## FAHFA 36:0

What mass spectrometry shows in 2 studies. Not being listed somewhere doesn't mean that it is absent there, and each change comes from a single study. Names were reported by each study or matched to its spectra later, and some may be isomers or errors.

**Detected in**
  blood plasma (Homo sapiens) [2 studies]
  umbilical cord blood plasma (Homo sapiens) [1 study]
  cord blood plasma (Homo sapiens) [1 study]